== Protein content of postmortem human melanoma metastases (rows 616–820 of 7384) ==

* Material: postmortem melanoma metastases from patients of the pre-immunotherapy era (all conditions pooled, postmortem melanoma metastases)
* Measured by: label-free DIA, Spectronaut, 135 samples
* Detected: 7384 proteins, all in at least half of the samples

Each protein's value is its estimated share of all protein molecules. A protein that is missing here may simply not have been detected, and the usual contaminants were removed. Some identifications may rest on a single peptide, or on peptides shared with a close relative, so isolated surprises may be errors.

* RRBP1 – Ribosome-binding protein 1 [Q9P2E9] — 0.025%
* C9 – Complement component C9 [P02748] — 0.025%
* PMEL – Melanocyte protein PMEL [P40967] — 0.025%, detected in 117 of 135
* IQGAP1 – Ras GTPase-activating-like protein IQGAP1 [P46940] — 0.025%
* KHDRBS1 – KH domain-containing, RNA-binding, signal transduction-associated protein 1 [Q07666] — 0.025%
* NANS – N-acetylneuraminate-9-phosphate synthase [Q9NR45] — 0.025%
* TAGLN3 – Transgelin-3 [Q9UI15] — 0.025%
* MYDGF – Myeloid-derived growth factor [Q969H8] — 0.025%
* SEPTIN2 – Septin-2 [Q15019] — 0.025%
* LZTS1 – Leucine zipper putative tumor suppressor 1 [Q9Y250] — 0.024%
* RPL24 – Large ribosomal subunit protein eL24 [P83731] — 0.024%
* GLOD4 – Glyoxalase domain-containing protein 4 [Q9HC38] — 0.024%
* CD81 – CD81 antigen [P60033] — 0.024%
* FABP1 – Fatty acid-binding protein, liver [P07148] — 0.024%, detected in 117 of 135
* FBL – rRNA 2'-O-methyltransferase fibrillarin [P22087] — 0.024%
* ACAA2 – 3-ketoacyl-CoA thiolase, mitochondrial [P42765] — 0.024%
* GNG12 – Guanine nucleotide-binding protein G(I)/G(S)/G(O) subunit gamma-12 [Q9UBI6] — 0.024%
* ITIH4 – Inter-alpha-trypsin inhibitor heavy chain H4 [Q14624] — 0.024%
* LYZ – Lysozyme C [P61626] — 0.024%
* PFKL – ATP-dependent 6-phosphofructokinase, liver type [P17858] — 0.024%
* DENND1A – DENN domain-containing protein 1A [Q8TEH3] — 0.024%, detected in 117 of 135
* AKAP17A – A-kinase anchor protein 17A [Q02040] — 0.024%, detected in 133 of 135
* HLA-B – HLA class I histocompatibility antigen, B alpha chain [P01889] — 0.024%
* MAP4 – Microtubule-associated protein 4 [P27816] — 0.024%
* ATP5MF – ATP synthase F(0) complex subunit f, mitochondrial [P56134] — 0.024%
* PSMA2 – Proteasome subunit alpha type-2 [P25787] — 0.024%
* HMGB3 – High mobility group protein B3 [O15347] — 0.024%, detected in 134 of 135
* PSMB6 – Proteasome subunit beta type-6 [P28072] — 0.024%
* NIT1 – Deaminated glutathione amidase [Q86X76] — 0.024%
* AP2A2 – AP-2 complex subunit alpha-2 [O94973] — 0.024%
* UQCRFS1P1 – Putative cytochrome b-c1 complex subunit Rieske-like protein 1 [P0C7P4] — 0.024%
* RPL13A – Large ribosomal subunit protein uL13 [P40429] — 0.024%
* CRYZ – Quinone oxidoreductase [Q08257] — 0.024%
* CAPRIN1 – Caprin-1 [Q14444] — 0.024%
* CHCHD3 – MICOS complex subunit MIC19 [Q9NX63] — 0.024%
* UBE2D3/UBE2D2 – Ubiquitin-conjugating enzyme E2 D3 [P61077] — 0.024%, detected in 133 of 135
* ATIC – Bifunctional purine biosynthesis protein ATIC [P31939] — 0.024%
* CNN3 – Calponin-3 [Q15417] — 0.023%
* ACADVL – Very long-chain specific acyl-CoA dehydrogenase, mitochondrial [P49748] — 0.023%
* PPP2R1B – Serine/threonine-protein phosphatase 2A 65 kDa regulatory subunit A beta isoform [P30154] — 0.023%
* ECH1 – Delta(3,5)-Delta(2,4)-dienoyl-CoA isomerase, mitochondrial [Q13011] — 0.023%
* TUBB2B – Tubulin beta-2B chain [Q9BVA1] — 0.023%
* PEA15 – Astrocytic phosphoprotein PEA-15 [Q15121] — 0.023%
* SOD2 – Superoxide dismutase [Mn], mitochondrial [P04179] — 0.023%
* GSTM2 – Glutathione S-transferase Mu 2 [P28161] — 0.023%
* MTHFD1 – C-1-tetrahydrofolate synthase, cytoplasmic [P11586] — 0.023%
* MANF – Mesencephalic astrocyte-derived neurotrophic factor [P55145] — 0.023%
* RPL36 – Large ribosomal subunit protein eL36 [Q9Y3U8] — 0.023%
* YBX3 – Y-box-binding protein 3 [P16989] — 0.023%
* ATP6V1B2 – V-type proton ATPase subunit B, brain isoform [P21281] — 0.023%
* PSMB2 – Proteasome subunit beta type-2 [P49721] — 0.023%
* AP1B1 – AP-1 complex subunit beta-1 [Q10567] — 0.023%
* GRN – Progranulin [P28799] — 0.023%
* MYH1 – Myosin-1 [P12882] — 0.023%
* ATP6V1A – V-type proton ATPase catalytic subunit A [P38606] — 0.023%
* PRKDC – DNA-dependent protein kinase catalytic subunit [P78527] — 0.023%
* RAB32 – Ras-related protein Rab-32 [Q13637] — 0.023%
* SSR4 – Translocon-associated protein subunit delta [P51571] — 0.023%
* LCP1 – Plastin-2 [P13796] — 0.023%
* RAB43 – Ras-related protein Rab-43 [Q86YS6] — 0.023%, detected in 131 of 135
* ELAVL1 – ELAV-like protein 1 [Q15717] — 0.023%
* RUVBL2 – RuvB-like 2 [Q9Y230] — 0.023%
* ARL6IP5 – PRA1 family protein 3 [O75915] — 0.023%
* PSMD6 – 26S proteasome non-ATPase regulatory subunit 6 [Q15008] — 0.023%
* ETFA – Electron transfer flavoprotein subunit alpha, mitochondrial [P13804] — 0.023%
* CACYBP – Calcyclin-binding protein [Q9HB71] — 0.023%
* CRIP2 – Cysteine-rich protein 2 [P52943] — 0.023%
* GDI1 – Rab GDP dissociation inhibitor alpha [P31150] — 0.023%
* DUSP9 – Dual specificity protein phosphatase 9 [Q99956] — 0.023%, detected in 115 of 135
* TARS1 – Threonine--tRNA ligase 1, cytoplasmic [P26639] — 0.023%
* SNU13 – NHP2-like protein 1 [P55769] — 0.023%
* CTTNBP2 – Cortactin-binding protein 2 [Q8WZ74] — 0.023%, detected in 117 of 135
* HNRNPUL2 – Heterogeneous nuclear ribonucleoprotein U-like protein 2 [Q1KMD3] — 0.023%
* RPL38 – Large ribosomal subunit protein eL38 [P63173] — 0.022%
* FIS1 – Mitochondrial fission 1 protein [Q9Y3D6] — 0.022%
* LSM8 – U6 snRNA-associated Sm-like protein LSm8 [O95777] — 0.022%
* EIF2B1 – Translation initiation factor eIF2B subunit alpha [Q14232] — 0.022%
* RAB14 – Ras-related protein Rab-14 [P61106] — 0.022%
* VARS1 – Valine--tRNA ligase [P26640] — 0.022%
* HSPA4 – Heat shock 70 kDa protein 4 [P34932] — 0.022%
* CMPK1 – UMP-CMP kinase [P30085] — 0.022%
* NONO – Non-POU domain-containing octamer-binding protein [Q15233] — 0.022%
* FASN – Fatty acid synthase [P49327] — 0.022%
* YWHAH – 14-3-3 protein eta [Q04917] — 0.022%
* RPS15 – Small ribosomal subunit protein uS19 [P62841] — 0.022%
* LMAN1 – Protein ERGIC-53 [P49257] — 0.022%
* DLST – Dihydrolipoyllysine-residue succinyltransferase component of 2-oxoglutarate dehydrogenase complex, mitochondrial [P36957] — 0.022%
* IGHM – Immunoglobulin heavy constant mu [P01871] — 0.022%
* RNPEP – Aminopeptidase B [Q9H4A4] — 0.022%
* APCS – Serum amyloid P-component [P02743] — 0.022%
* DDT – D-dopachrome decarboxylase [P30046] — 0.022%
* LGALS3BP – Galectin-3-binding protein [Q08380] — 0.022%
* SLC25A12 – Electrogenic aspartate/glutamate antiporter SLC25A12, mitochondrial [O75746] — 0.022%
* TUBB6 – Tubulin beta-6 chain [Q9BUF5] — 0.022%
* PAFAH1B3 – Platelet-activating factor acetylhydrolase IB subunit alpha1 [Q15102] — 0.022%
* MAPRE1 – Microtubule-associated protein RP/EB family member 1 [Q15691] — 0.022%
* CAPZA1 – F-actin-capping protein subunit alpha-1 [P52907] — 0.022%
* LRPPRC – Leucine-rich PPR motif-containing protein, mitochondrial [P42704] — 0.022%
* PAICS – Bifunctional phosphoribosylaminoimidazole carboxylase/phosphoribosylaminoimidazole succinocarboxamide synthetase [P22234] — 0.022%
* SEPTIN11 – Septin-11 [Q9NVA2] — 0.022%
* ARCN1 – Coatomer subunit delta [P48444] — 0.022%
* PPP2R1A – Serine/threonine-protein phosphatase 2A 65 kDa regulatory subunit A alpha isoform [P30153] — 0.022%
* KRT19 – Keratin, type I cytoskeletal 19 [P08727] — 0.022%, detected in 131 of 135
* APOE – Apolipoprotein E [P02649] — 0.022%
* PDHA1 – Pyruvate dehydrogenase E1 component subunit alpha, somatic form, mitochondrial [P08559] — 0.022%
* NIPSNAP2 – Protein NipSnap homolog 2 [O75323] — 0.022%
* APOA2 – Apolipoprotein A-II [P02652] — 0.022%, detected in 133 of 135
* CHMP4B – Charged multivesicular body protein 4b [Q9H444] — 0.022%
* NIPA2 – Magnesium transporter NIPA2 [Q8N8Q9] — 0.022%
* GOT2 – Aspartate aminotransferase, mitochondrial [P00505] — 0.022%
* CORO1C – Coronin-1C [Q9ULV4] — 0.022%
* LTA4H – Leukotriene A-4 hydrolase [P09960] — 0.022%
* KIF5A – Kinesin heavy chain isoform 5A [Q12840] — 0.022%, detected in 134 of 135
* SFXN1 – Sideroflexin-1 [Q9H9B4] — 0.021%
* RTCB – RNA-splicing ligase RtcB homolog [Q9Y3I0] — 0.021%
* NES – Nestin [P48681] — 0.021%
* PRKAR2A – cAMP-dependent protein kinase type II-alpha regulatory subunit [P13861] — 0.021%
* GSR – Glutathione reductase, mitochondrial [P00390] — 0.021%
* SERBP1 – SERPINE1 mRNA-binding protein 1 [Q8NC51] — 0.021%
* COPA – Coatomer subunit alpha [P53621] — 0.021%
* SSB – Lupus La protein [P05455] — 0.021%
* PSME2 – Proteasome activator complex subunit 2 [Q9UL46] — 0.021%
* SUB1 – Activated RNA polymerase II transcriptional coactivator p15 [P53999] — 0.021%
* SDHB – Succinate dehydrogenase [ubiquinone] iron-sulfur subunit, mitochondrial [P21912] — 0.021%
* DNAJA1 – DnaJ homolog subfamily A member 1 [P31689] — 0.021%
* TRIM28 – Transcription intermediary factor 1-beta [Q13263] — 0.021%
* STT3A – Dolichyl-diphosphooligosaccharide--protein glycosyltransferase subunit STT3A [P46977] — 0.021%
* AMBP – Protein AMBP [P02760] — 0.021%
* PPP2CA – Serine/threonine-protein phosphatase 2A catalytic subunit alpha isoform [P67775] — 0.021%
* LRRC47 – Leucine-rich repeat-containing protein 47 [Q8N1G4] — 0.021%
* YARS1 – Tyrosine--tRNA ligase, cytoplasmic [P54577] — 0.021%
* CD163 – Scavenger receptor cysteine-rich type 1 protein M130 [Q86VB7] — 0.021%
* CRP – C-reactive protein [P02741] — 0.021%, detected in 134 of 135
* DDX17 – Probable ATP-dependent RNA helicase DDX17 [Q92841] — 0.021%
* ECHS1 – Enoyl-CoA hydratase, mitochondrial [P30084] — 0.021%
* SRM – Spermidine synthase [P19623] — 0.021%
* COL14A1 – Collagen alpha-1(XIV) chain [Q05707] — 0.021%, detected in 134 of 135
* FDPS – Farnesyl pyrophosphate synthase [P14324] — 0.021%
* PSMC2 – 26S proteasome regulatory subunit 7 [P35998] — 0.021%
* PDHB – Pyruvate dehydrogenase E1 component subunit beta, mitochondrial [P11177] — 0.021%
* ACP1 – Low molecular weight phosphotyrosine protein phosphatase [P24666] — 0.021%
* TMEM33 – Transmembrane protein 33 [P57088] — 0.021%
* COPB1 – Coatomer subunit beta [P53618] — 0.021%
* SLC25A13 – Electrogenic aspartate/glutamate antiporter SLC25A13, mitochondrial [Q9UJS0] — 0.021%
* C4BPA – C4b-binding protein alpha chain [P04003] — 0.021%
* IMPDH2 – Inosine-5'-monophosphate dehydrogenase 2 [P12268] — 0.021%
* AK1 – Adenylate kinase isoenzyme 1 [P00568] — 0.02%
* TBCB – Tubulin-folding cofactor B [Q99426] — 0.02%
* PRMT1 – Protein arginine N-methyltransferase 1 [Q99873] — 0.02%
* LYPLA1 – Acyl-protein thioesterase 1 [O75608] — 0.02%
* TMED7 – Transmembrane emp24 domain-containing protein 7 [Q9Y3B3] — 0.02%
* TTYH2 – Protein tweety homolog 2 [Q9BSA4] — 0.02%, detected in 116 of 135
* TPD52L2 – Tumor protein D54 [O43399] — 0.02%
* USP14 – Ubiquitin carboxyl-terminal hydrolase 14 [P54578] — 0.02%
* PSAT1 – Phosphoserine aminotransferase [Q9Y617] — 0.02%
* HNRNPF – Heterogeneous nuclear ribonucleoprotein F [P52597] — 0.02%
* AK2 – Adenylate kinase 2, mitochondrial [P54819] — 0.02%
* PSMD1 – 26S proteasome non-ATPase regulatory subunit 1 [Q99460] — 0.02%
* GMFG – Glia maturation factor gamma [O60234] — 0.02%
* OLA1 – Obg-like ATPase 1 [Q9NTK5] — 0.02%
* PHGDH – D-3-phosphoglycerate dehydrogenase [O43175] — 0.02%
* STX7 – Syntaxin-7 [O15400] — 0.02%
* HERC5 – E3 ISG15--protein ligase HERC5 [Q9UII4] — 0.02%, detected in 110 of 135
* PRPF19 – Pre-mRNA-processing factor 19 [Q9UMS4] — 0.02%
* AP2M1 – AP-2 complex subunit mu [Q96CW1] — 0.02%
* RCC2 – Protein RCC2 [Q9P258] — 0.02%
* PYGB – Glycogen phosphorylase, brain form [P11216] — 0.02%
* UBE2L3 – Ubiquitin-conjugating enzyme E2 L3 [P68036] — 0.02%
* RPL39/RPL39P5 – Large ribosomal subunit protein eL39 [P62891] — 0.02%, detected in 120 of 135
* SEPTIN8 – Septin-8 [Q92599] — 0.02%
* ERP44 – Endoplasmic reticulum resident protein 44 [Q9BS26] — 0.02%
* HSD17B10 – 3-hydroxyacyl-CoA dehydrogenase type-2 [Q99714] — 0.02%
* RAD23B – UV excision repair protein RAD23 homolog B [P54727] — 0.02%
* NDRG1 – Protein NDRG1 [Q92597] — 0.02%
* MAP3K5 – Mitogen-activated protein kinase kinase kinase 5 [Q99683] — 0.02%
* NDUFA4 – Cytochrome c oxidase subunit NDUFA4 [O00483] — 0.02%
* COPB2 – Coatomer subunit beta' [P35606] — 0.02%
* RAB5A – Ras-related protein Rab-5A [P20339] — 0.02%
* IGKV2-28/IGKV2D-28 – Immunoglobulin kappa variable 2-28 [A0A075B6P5] — 0.02%
* PGRMC1 – Membrane-associated progesterone receptor component 1 [O00264] — 0.02%
* SLC25A1 – Tricarboxylate transport protein, mitochondrial [P53007] — 0.02%
* ARPC2 – Actin-related protein 2/3 complex subunit 2 [O15144] — 0.02%
* PRPS1 – Ribose-phosphate pyrophosphokinase 1 [P60891] — 0.02%
* CSTB – Cystatin-B [P04080] — 0.02%
* LAMP2 – Lysosome-associated membrane glycoprotein 2 [P13473] — 0.02%
* PACSIN2 – Protein kinase C and casein kinase substrate in neurons protein 2 [Q9UNF0] — 0.02%
* SEC13 – Protein SEC13 homolog [P55735] — 0.019%
* ABHD14B – Putative protein-lysine deacylase ABHD14B [Q96IU4] — 0.019%
* MGST3 – Glutathione S-transferase 3, mitochondrial [O14880] — 0.019%
* HDGF – Hepatoma-derived growth factor [P51858] — 0.019%
* GBA1 – Lysosomal acid glucosylceramidase [P04062] — 0.019%
* PRKAR1A – cAMP-dependent protein kinase type I-alpha regulatory subunit [P10644] — 0.019%
* ACADM – Medium-chain specific acyl-CoA dehydrogenase, mitochondrial [P11310] — 0.019%
* LAMC1 – Laminin subunit gamma-1 [P11047] — 0.019%
* PCMT1 – Protein-L-isoaspartate(D-aspartate) O-methyltransferase [P22061] — 0.019%
* SNRPD1 – Small nuclear ribonucleoprotein Sm D1 [P62314] — 0.019%
* VPS29 – Vacuolar protein sorting-associated protein 29 [Q9UBQ0] — 0.019%
* ATP5MK – ATP synthase F(0) complex subunit k, mitochondrial [Q96IX5] — 0.019%
* TTN – Titin [Q8WZ42] — 0.019%
* SYTL4 – Synaptotagmin-like protein 4 [Q96C24] — 0.019%
* PLEKHA6 – Pleckstrin homology domain-containing family A member 6 [Q9Y2H5] — 0.019%, detected in 120 of 135
* RALY – RNA-binding protein Raly [Q9UKM9] — 0.019%
* TYMP – Thymidine phosphorylase [P19971] — 0.019%
* DST – Dystonin [Q03001] — 0.019%
* AKR1A1 – Aldo-keto reductase family 1 member A1 [P14550] — 0.019%